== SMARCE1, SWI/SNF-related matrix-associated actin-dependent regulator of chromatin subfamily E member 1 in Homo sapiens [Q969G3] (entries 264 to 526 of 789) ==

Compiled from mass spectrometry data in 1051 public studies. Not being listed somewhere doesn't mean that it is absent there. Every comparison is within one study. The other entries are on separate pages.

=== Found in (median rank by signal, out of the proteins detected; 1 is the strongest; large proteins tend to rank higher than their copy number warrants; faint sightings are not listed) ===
• patient-derived tumoroids  #2000 of 6600 (1 study)
• A549-hACE2 cells  #2000 of 6700 (1 study)
• diffuse intrinsic pontine glioma cells  #1300 of 2600 (1 study)
• fibroblasts (Homo sapiens with Human betaherpesvirus 5)  #2000 of 6900 (1 study)
• Huh7 cells  #2100 of 7300 (10 studies, middle half 1800 to 2400)
• SUM159PT cells  #1800 of 5600 (6 studies, 890 to 2500)
• C-28/I2 cells  #1500 of 3800 (1 study)
• HaCaT cells  #1900 of 5800 (5 studies, 1500 to 3300)
• glioblastoma primary cells  #1400 of 3200 (1 study)
• SK-BR-3 cells  #1800 of 5600 (3 studies, 1300 to 2300)
• T24 cells  #1600 of 4400 (4 studies, 1100 to 2900)
• pheochromocytoma cells  #1500 of 3600 (1 study)
• liver sinusoidal endothelial cells  #2100 of 6800 (1 study)
• HaCaT cells (Homo sapiens with Human alphaherpesvirus 1)  #1900 of 5800 (1 study)
• MCF-7 cells  #1800 of 5400 (25 studies, middle half 1600 to 2200)
• imBMEP-A cells  #1500 of 3500 (1 study)
• prostate  #1700 of 4700 (2 studies, 1300 to 2100)
• PEO1 cells  #2000 of 6300 (1 study)
• A549 cells  #2000 of 6400 (25 studies, middle half 1800 to 2600)
• Panc-1 cells  #2000 of 6200 (6 studies, 910 to 2800)
• proximal tubular epithelial cells  #2000 of 6400 (1 study)
• SK-MEL-28 cells  #2100 of 7000 (2 studies, 1900 to 2300)
• CHME3 cells  #1500 of 3800 (1 study)
• fibroblasts (Homo sapiens with human cytomegalovirus)  #2100 of 6600 (1 study)
• regulatory T cells  #1400 of 3100 (1 study)
• BEAS-2B cells  #1800 of 5100 (2 studies, 1400 to 2300)
• U251 cells  #1900 of 5400 (3 studies, 1700 to 2900)
• HFF-1 cells  #1900 of 5400 (3 studies, 1700 to 3800)
• iPSC-derived dopaminergic neurons  #2400 of 8800 (1 study)
• A549 cells (Homo sapiens with Human adenovirus C serotype 5)  #1900 of 5600 (1 study)
• Huh7 cells (Homo sapiens with MERS coronavirus)  #2100 of 6900 (1 study)
• OVCAR-3 cells  #2400 of 8700 (2 studies, 1800 to 2900)
• OECM-1 cells  #2100 of 6700 (1 study)
• spleen  #1500 of 3200 (1 study)
• breast tumor  #1700 of 4600 (5 studies, 1200 to 2000)
• renal proximal tubular epithelial cells (Homo sapiens with BK polyomavirus)  #2200 of 7500 (1 study)
• OVCAR-8 cells  #2000 of 6300 (2 studies, 1500 to 2600)
• MKL-1 cells (Homo sapiens with Merkel cell polyomavirus)  #1600 of 3900 (1 study)
• QH cells  #1500 of 3500 (1 study)
• coronary artery endothelial cells  #1800 of 4700 (3 studies, 1400 to 2200)
• urothelial cells (Homo sapiens with BK polyomavirus)  #2200 of 7500 (1 study)
• exocrine pancreas parenchyma  #2000 of 5900 (1 study)
• GAMG cells  #2200 of 7000 (2 studies, 1800 to 2500)
• NCI-H1650 cells  #1500 of 3300 (1 study)
• HD-MB03 cells  #1700 of 4300 (2 studies, 1500 to 1900)
• HEL cells  #1900 of 5500 (1 study)
• 293T cells (Homo sapiens with Severe acute respiratory syndrome coronavirus 2)  #2300 of 7600 (1 study)
• MDA-MB-231-LM2 cells  #1900 of 5600 (1 study)
• low-grade serous ovarian carcinoma cell lines  #1900 of 5500 (1 study)
• breast  #2100 of 6600 (2 studies, 1900 to 2300)
• pancreatic cancer cell lines  #1500 of 3500 (1 study)
• Expi293F cells  #1500 of 3400 (1 study)
• BT-20 cells  #2000 of 6000 (2 studies, 1400 to 2600)
• HFFF-TERT fibroblasts  #2200 of 6900 (2 studies, 1700 to 2700)
• urothelial tumoroids  #1600 of 3800 (1 study)
• colon organoids  #1800 of 4800 (2 studies, 1500 to 2100)
• monocytes  #1400 of 3000 (3 studies, 1100 to 1700)
• neuroblastoma cells  #1400 of 2700 (2 studies, 970 to 1800)
• lung  #2200 of 7300 (4 studies, 2000 to 2800)
• JHOC-5 cells  #2200 of 6900 (2 studies, 2100 to 2200)
• A1847 cells  #1700 of 4400 (1 study)
• urothelial cells  #2300 of 7500 (1 study)
• induced regulatory T cells  #1600 of 3500 (1 study)
• pleura  #2000 of 5500 (1 study)
• KURAMOCHI cells  #1900 of 5100 (1 study)
• HFFF-TERT fibroblasts (Homo sapiens with Vaccinia virus)  #2200 of 6900 (2 studies, 1700 to 2700)
• NCI-H1975 cells  #2400 of 7900 (1 study)
• A549 cells (Homo sapiens with Influenza A virus)  #2200 of 7100 (4 studies, 2000 to 2700)
• LS174T cells  #1800 of 4700 (2 studies, 1800 to 1900)
• LNCaP AI cells  #2200 of 6700 (1 study)
• renal proximal tubular epithelial cells  #2300 of 7500 (1 study)
• A549 cells (Homo sapiens with Simian adenovirus Y25 with Severe acute respiratory syndrome coronavirus 2)  #2100 of 6400 (1 study)
• midbrain organoids  #1800 of 4400 (2 studies, 980 to 2600)
• U-87 MG cells  #2400 of 7900 (2 studies, 2300 to 2500)
• iPSC-derived astrocytes (Homo sapiens with JC polyomavirus)  #2300 of 7600 (1 study)
• low-density neutrophils  #1500 of 3200 (1 study)
• Huh7 cells (Homo sapiens with Severe acute respiratory syndrome coronavirus 2)  #2100 of 5900 (2 studies, 2000 to 2100)
• bone marrow leukemic blasts  #1300 of 2200 (1 study)
• THP-1 cells (Homo sapiens with Semliki Forest virus)  #1900 of 4900 (1 study)
• HK-2 cells (Homo sapiens with Severe acute respiratory syndrome coronavirus 2)  #1800 of 4300 (1 study)
• A549-ACE2 cells (Homo sapiens with Severe acute respiratory syndrome coronavirus 2)  #2100 of 5700 (3 studies, 1800 to 2800)
• LM3 cells  #2000 of 5300 (1 study)
• T2 cells  #1900 of 4700 (1 study)
• BJ-5ta cells  #2200 of 6400 (1 study)
• BT-474 cells  #2100 of 5800 (4 studies, 1400 to 2500)
• colorectal adenoma  #2000 of 5200 (2 studies, 1800 to 2200)
• WPMY-1 cells  #1500 of 3100 (1 study)
• T cells  #1700 of 3700 (7 studies, 1000 to 2300)
• iPSC-derived neurons  #2300 of 6800 (6 studies, 980 to 3800)
• bladder cancer cell lines  #1900 of 4900 (1 study)
• dermal microvascular endothelial cells  #2200 of 6700 (2 studies, 2100 to 2400)
• activated CD4+ T cells  #1600 of 3400 (1 study)
• MDA-MB-468 cells  #2100 of 5600 (5 studies, 1600 to 2300)
• HEK293A cells  #1800 of 4400 (1 study)
• conventional CD4+ T cells  #1500 of 3000 (1 study)
• GSC456 glioblastoma stem cells  #2300 of 7000 (1 study)
• SF188 cells  #1500 of 2800 (1 study)
• bronchial epithelial cells  #1900 of 4600 (2 studies, 750 to 3000)
• HT-1080 cells  #2000 of 5000 (5 studies, 1600 to 2800)
• AC16 cells (Homo sapiens with Severe acute respiratory syndrome coronavirus 2)  #1800 of 4400 (1 study)
• CD3+ T cells  #1500 of 3100 (1 study)
• HT-29 cells  #2400 of 7500 (5 studies, 1700 to 3000)
• hTERT RPE-1 cells  #2400 of 7100 (3 studies, 2300 to 3000)
• glioblastoma cells  #2200 of 6400 (5 studies, 1500 to 4600)
• PC-3 cells  #2300 of 6600 (6 studies, 1700 to 3600)
• astrocytes (Homo sapiens with Severe acute respiratory syndrome coronavirus 2)  #2100 of 5600 (1 study)
• HK-2 cells  #1900 of 4600 (2 studies, 1100 to 2700)
• SW480 cells  #2300 of 6900 (7 studies, 1300 to 2700)
• A549-ACE2 cells  #2100 of 5700 (3 studies, 1700 to 2800)
• EGI-1 cells  #2100 of 5800 (1 study)
• VM-Cub-1 cells  #1400 of 2400 (1 study)
• HFFF-TERT fibroblasts (Homo sapiens with human cytomegalovirus)  #2100 of 5800 (1 study)
• prostate cancer organoids  #2400 of 7100 (1 study)
• enteroids  #2300 of 6300 (1 study)
• MEG-01 cells  #2400 of 7300 (2 studies, 1700 to 3200)
• H4 cells  #2000 of 5100 (1 study)
• HCCLM3 cells  #2200 of 5800 (1 study)
• tonsil  #2000 of 5000 (1 study)
• AML blasts  #2200 of 5800 (2 studies, 1100 to 3300)
• choroid plexus organoids  #2300 of 6300 (1 study)
• cancer cell lines  #2400 of 6900 (2 studies, 2300 to 2500)
• bronchoalveolar lavage fluid  #2000 of 4600 (1 study)
• HGEK-16 gingival keratinocytes (Homo sapiens with Aggregatibacter actinomycetemcomitans)  #1700 of 3300 (1 study)
• skin organoid epidermis  #2400 of 7100 (1 study)
• OKF6/TERT1 cells  #1900 of 4100 (1 study)
• pancreatic tumor  #2600 of 8200 (2 studies, 2300 to 3000)
• Hep3B2.1-7 cells  #2400 of 6600 (1 study)
• IGROV1 cells  #2100 of 5200 (1 study)
• epidermis  #1400 of 2400 (2 studies, 1200 to 1700)
• OVSAHO cells  #2100 of 5000 (1 study)
• HFFF2 cells (Homo sapiens with Human betaherpesvirus 5)  #2400 of 6800 (1 study)
• NCI-H292 cells  #2300 of 6000 (1 study)
• adipose tissue mast cells  #1600 of 3000 (1 study)
• MCF10A cells  #2400 of 6800 (6 studies, 1800 to 4000)
• Ishikawa cells  #2200 of 5400 (2 studies, 1800 to 2500)
• RPTEC/TERT1 cells  #1900 of 4000 (1 study)
• CD8+ T cells  #1400 of 2400 (2 studies, 1300 to 1500)
• bone marrow stromal stem cells  #1800 of 3700 (1 study)
• ChiPS4 cells  #1800 of 3900 (1 study)
• LN-229 cells  #1600 of 2900 (1 study)
• RKO cells  #2400 of 6500 (6 studies, 760 to 2600)
• HGEK-16 gingival keratinocytes  #1600 of 3100 (1 study)
• KM12 cells  #2200 of 5500 (2 studies, 2100 to 2300)
• podocytes  #1600 of 2900 (1 study)
• HepG2 cells  #2300 of 6000 (20 studies, middle half 2000 to 2600)
• ovarian tumor  #2500 of 7300 (3 studies, 1700 to 3500)
• DLD-1 cells  #1800 of 3800 (9 studies, middle half 1700 to 2100)
• MNT-1 cells  #2300 of 5800 (2 studies, 910 to 3600)
• cholangiocytes  #2600 of 7500 (1 study)
• ECRF24 cells  #1700 of 3300 (1 study)
• glioblastoma stem cells  #1500 of 2500 (1 study)
• urothelial tumor cells  #1800 of 3700 (1 study)
• iPSC-derived microglia  #2500 of 6700 (2 studies, 2000 to 2900)
• SCC-25 cells  #1700 of 3300 (1 study)
• WM-266-4 cells  #1500 of 2500 (1 study)
• ACH-3P cells  #1500 of 2600 (1 study)
• LX-2 cells  #2600 of 7300 (2 studies, 1600 to 3600)
• MDA-MB-231 cells  #2100 of 4900 (31 studies, middle half 1700 to 2400)
• astrocytes  #1900 of 4000 (2 studies, 1400 to 2400)
• tumor  #2400 of 6200 (1 study)
• bone marrow plasma cells  #2100 of 4900 (2 studies, 2000 to 2300)
• HGEK-16 gingival keratinocytes (Homo sapiens with Aggregatibacter aphrophilus with Aggregatibacter actinomycetemcomitans)  #1800 of 3300 (1 study)
• dentate gyrus  #2100 of 4900 (1 study)
• SKOV3-IP1 cells  #2400 of 6300 (1 study)
• C1R cells  #1400 of 2200 (1 study)
• THP-1 macrophages  #2300 of 5500 (6 studies, 1200 to 2800)
• iPSC-derived endothelial cells  #2500 of 6700 (1 study)
• Caco-2 cells (Homo sapiens with Severe acute respiratory syndrome coronavirus 2)  #2200 of 5100 (4 studies, 1700 to 2300)
• trophoblast stem cells  #2200 of 5200 (2 studies, 1900 to 2500)
• melanoma  #2600 of 7300 (3 studies, 1700 to 4100)
• pancreatic tumor epithelium  #1700 of 3200 (1 study)
• CuFi-5 cells  #1900 of 3700 (1 study)
• teratoma  #1800 of 3400 (1 study)
• brain organoids (Homo sapiens with Oropouche virus)  #2200 of 5200 (1 study)
• Huh-7 Lunet cells  #1600 of 2700 (1 study)
• pancreatic islets  #2400 of 5800 (2 studies, 1700 to 3100)
• vertebra  #2400 of 5700 (1 study)
• Burkitt lymphoma tumor  #2200 of 4900 (1 study)
• A673 cells  #2400 of 5900 (2 studies, 2200 to 2600)
• iPSC-derived retinal pigment epithelium  #2700 of 7600 (1 study)
• HPAC cells  #2500 of 6100 (1 study)
• MRC-5 cells  #2200 of 4700 (2 studies, 1200 to 3100)
• ES-2 cells  #2200 of 4800 (1 study)
• HepAD38 cells  #2100 of 4400 (1 study)
• kidney tubular epithelial cells  #3000 of 9200 (1 study)
• skin  #2300 of 5200 (3 studies, 1900 to 2400)
• T47D cells  #2300 of 5200 (6 studies, 1300 to 2500)
• OE33 cells  #2200 of 4600 (2 studies, 1600 to 2700)
• ovarian clear cell carcinoma cells  #2500 of 6100 (1 study)
• brain microvascular endothelial cells  #2200 of 4900 (5 studies, 1800 to 2900)
• NCI-H2030 cells  #2400 of 5600 (2 studies, 2100 to 2700)
• THP-1 macrophages (Homo sapiens with Vaccinia virus)  #2700 of 7200 (1 study)
• NIH:OVCAR-3 cells  #2300 of 4900 (1 study)
• MCF7 and T47D cells  #2800 of 7400 (1 study)
• bone marrow mesenchymal stem cells  #2700 of 7100 (1 study)
• KM12SM cells  #2600 of 6700 (1 study)
• ACHN cells  #1900 of 3400 (1 study)
• breast cell lines  #1600 of 2300 (1 study)
• H226 cells  #1800 of 3100 (1 study)
• A-498 cells  #2400 of 5300 (2 studies, 2100 to 2600)
• articular chondrocytes  #2800 of 7200 (1 study)
• KM12L4a cells  #2500 of 5600 (1 study)
• monocyte-derived macrophages  #2500 of 5700 (5 studies, 1500 to 2700)
• iPSC-derived cardioids  #2200 of 4600 (1 study)
• cancer-associated fibroblasts  #2700 of 6700 (2 studies)
• mature monocyte-derived dendritic cells (Homo sapiens with human herpesvirus 1)  #2000 of 3800 (1 study)
• craniopharyngioma  #2000 of 3600 (1 study)
• HCC1937 cells  #2100 of 4100 (1 study)
• lung tumor  #2500 of 5700 (4 studies, 2300 to 4000)
• iPSC-derived myoblasts  #2500 of 5700 (1 study)
• DKFZ-BT66 cells  #2500 of 5700 (1 study)
• lymphoma cell lines  #3200 of 9100 (1 study)
• HFF-1 cells (Homo sapiens with Human betaherpesvirus 5)  #2400 of 5100 (1 study)
• KM12C cells  #2800 of 6800 (1 study)
• Purkinje cells  #2000 of 3400 (1 study)
• NCI-H660 cells  #3300 of 9500 (1 study)
• liver metastasis  #2800 of 7000 (1 study)
• A549 cells (Homo sapiens with Influenza B virus)  #2500 of 5300 (1 study)
• cerebellum  #2100 of 3900 (1 study)
• DU145 cells  #2700 of 6200 (2 studies, 2600 to 2800)
• transplanted colon organoids  #2300 of 4700 (1 study)
• dental pulp stem cells  #2300 of 4400 (1 study)
• Caki-2 cells  #2000 of 3300 (1 study)
• ABC-1 cells  #2000 of 3300 (1 study)
• UPMD2 cells  #1900 of 3200 (1 study)
• blood neutrophils  #2100 of 3800 (7 studies, 1600 to 3000)
• patient-derived glioblastoma cells  #2200 of 4100 (1 study)
• Caki-1 cells  #2000 of 3400 (1 study)
• 143B cells  #2300 of 4500 (1 study)
• HGEK-16 gingival keratinocytes (Homo sapiens with Aggregatibacter aphrophilus)  #2000 of 3300 (1 study)
• KGN cells  #2200 of 4100 (3 studies, 2100 to 2400)
• endometrium  #2200 of 4000 (1 study)
• liver spheroids  #2700 of 5900 (1 study)
• D283 Med cells  #3400 of 9600 (1 study)
• SW1990 cells  #2900 of 7000 (1 study)
• neutrophils  #1900 of 3100 (4 studies, 620 to 2100)
• RPE1 cells  #2400 of 4600 (3 studies, 2000 to 3600)
• SNU-423 cells  #2800 of 6600 (1 study)
• Caco-2 cells  #2500 of 5200 (5 studies, 900 to 3300)
• A549 cells (Homo sapiens with Severe acute respiratory syndrome coronavirus 2)  #2400 of 4500 (3 studies, 2100 to 3000)
• colon mucosa  #2400 of 4600 (2 studies, 2300 to 2400)
• hepatic stellate cells  #2800 of 6400 (1 study)
• Huh7 xenograft tumor (Homo sapiens with Mus musculus)  #2300 of 4400 (1 study)
• colon  #2400 of 4600 (4 studies, 1700 to 2600)
• epidermis of skin equivalent  #2100 of 3700 (1 study)
• SK-OV-3 cells  #2200 of 3900 (5 studies, 720 to 2900)
• LS1034 cells  #3100 of 7900 (1 study)
• glioma stem cells  #2600 of 5300 (2 studies, 2000 to 3200)
• monocyte-derived mature dendritic cells (Homo sapiens with Human alphaherpesvirus 2)  #2200 of 3900 (1 study)
• RCC4 cells  #2800 of 6300 (1 study)
• dermal lymphatic endothelial cells  #2400 of 4600 (1 study)
• mesenchymal stem cells  #2900 of 6900 (2 studies, 2400 to 3500)
• LGG275 astrocytoma cells  #2600 of 5300 (1 study)
• oral squamous cell carcinoma  #2400 of 4600 (1 study)
• CD8+ T cell clones  #1900 of 2800 (1 study)
• pericytes (Homo sapiens with Severe acute respiratory syndrome coronavirus 2)  #2900 of 6500 (1 study)
• trophectoderm stem cells  #2000 of 3000 (1 study)
• pericytes (Homo sapiens with Human immunodeficiency virus 1 with Severe acute respiratory syndrome coronavirus 2)  #2900 of 6500 (1 study)
• N/TERT keratinocytes  #2500 of 4700 (1 study)
• SK-HEP-1 cells  #2200 of 3600 (1 study)
• soleus muscle  #2700 of 5800 (1 study)
• CD4+CCR6+ T cells  #2600 of 5000 (1 study)
• monocyte-derived mature dendritic cells  #2300 of 3900 (1 study)